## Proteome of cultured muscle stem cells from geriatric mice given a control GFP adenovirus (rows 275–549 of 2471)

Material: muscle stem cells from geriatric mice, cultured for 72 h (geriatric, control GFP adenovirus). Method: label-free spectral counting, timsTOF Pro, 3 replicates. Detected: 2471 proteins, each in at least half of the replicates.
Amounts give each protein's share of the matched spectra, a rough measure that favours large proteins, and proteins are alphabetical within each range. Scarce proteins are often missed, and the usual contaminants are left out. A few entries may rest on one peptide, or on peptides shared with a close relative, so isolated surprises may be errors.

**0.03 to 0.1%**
Abce1; Abracl; Acaa2; Acat1; Acot9; Acta1; Adsl; Ahsa1.
Ak2; Akr1b8; Aldh18a1; Ampd3; Anxa3; Anxa4; Anxa5; Arcn1.
Arhgdia; Arhgef2; Arl6ip5; Arpc2; Atp6v1a; Atxn10; Bag3; Bax.
Bicd2; Birc6; Btf3; C4b; Calm1/Calm2/Calm3; Cand2; Capza1; Capza2.
Cat; Cavin1; Cavin2; Cbx3; Cdc5l; Cfb; Cfl2; Ckap5.
Clic4; Cluh; Copa; Copb2; Cox4i1; Cp; Cryab; Cs.
Csde1; Csnk2a1; Ctnnb1; Ctnnd1; Cttn; Cyp51a1; Dapk2; Dbi.
Dctn1; Dctn2; Ddx17; Ddx18; Ddx39a; Ddx39b; Ddx6; Dnaja1.
Dnmt1; Dpp3; Dpysl2; Drg1; Dst; Ecpas; Eef1b; Ehd1.
Ehd4; Eif2s1; Eif2s3x; Eif3b; Eif3h; Eif3i; Eif3m; Eif4a3.
Eif4b; Eif5; Eif5a; Eif5b; Epb41l2; Esd; Esyt1; Etf1.
Ezr; Fdps; Fermt2; Fkbp3; Fscn1; Fubp1; Fxr1; G6pdx.
Gaa; Gars1; Gatm; Gls; Glud1; Gpd2; Gspt1; Hadhb.
Hcfc1; Hdgf; Hint1; Hmgcs1; Hmgn2; Hmox1; Hnrnpab; Hnrnpd.
Hnrnpll; Ide; Idh2; Idh3a; Idi1; Ilf2; Ilf3; Impdh2.
Ipo7; Itga7; Itgb1; Kars1; Khdrbs1; Khsrp; Klc1; Klhl41.
Kpna2; Larp1; Ldlr; Lrrc59; Lta4h; Mapre1; Mars1; Mcm2.
Mcm5; Mcm6; Mtco2; Mthfd1; Myl1; Myl11; Naa15; Nars1.
Nasp; Nat10; Nmt1; Nono; Nop56; Npepps; Nrdc; Nsfl1c.
Nucb1; Nup133; Nup155; Ola1; P4ha1; Palld; Pcbp1; Pdlim3.
Pex19; Pfas; Phb1; Phgdh; Picalm; Pls3; Ppfibp1; Ppib.
Prdx5; Prmt1; Prpf19; Prrc2c; Psat1; Psma1; Psma2; Psma5.
Psmb4; Psmc5; Psmd12; Psmd3; Psmd6; Psmd7; Ptma; Puf60.
Pum3; Rab1b; Rack1; Rars1; Rbbp7; Rbm3; Rcn1; Rcn2.
Rpl10; Rpl12; Rpl13; Rpl15; Rpl21; Rpl23a; Rpl8; Rpl9.
Rplp2; Rpn2; Rps10; Rps13; Rps17; Rps18; Rps19; Rps28.
Rps8; Rps9; Rrm1; Rrp12; Rsl1d1; Rtcb; RTRAF; Ruvbl1.
S100a11; Sars1; Sdha; Sec31a; Septin2; Serpinb6; Set; Sf3a1.
Sf3b3; Slc25a24; Slc25a5; Smarcc1; Smc2; Smc4; Snrnp70; Snx1.
Sod1; Srl; Ssb; Ssr4; Synpo2; Synpo2l; Tardbp; Tars1.
Tfrc; Thbs1; Thop1; Thrap3; Tjp1; Tkt; Tmed10; Tmed2.
Tmpo; Tnnt2; Tnpo1; Top1; Top2b; Tpm1; Tpm4; Tpp2.
Trap1; Ttll12; Tufm; Txnrd1; Ubap2l; Ubb/Ubc/Rps27a/…; Ube2l3; Ubr4.
Uggt1; Upf1; Uqcrc1; Uso1; Usp14; Vdac1; Vps35; Wars1.
Xirp1; Ywhah; Ywhaq.